# SON SON DNA binding protein, Chlorocebus sabaeus

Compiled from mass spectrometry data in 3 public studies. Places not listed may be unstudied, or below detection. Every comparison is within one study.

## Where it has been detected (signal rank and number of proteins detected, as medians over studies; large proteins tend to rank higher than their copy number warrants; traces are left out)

• COS-7 cells | rank 1200 of 7900 (1 study)
• Vero E6 cells (Chlorocebus sabaeus with Severe acute respiratory syndrome coronavirus 2) | rank 1400 of 5300 (2 studies, 880 to 1900)

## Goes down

• SARS-CoV-2 infection (24 h) vs mock, in Vero E6 African green monkey kidney cells: 1.3x (n=3)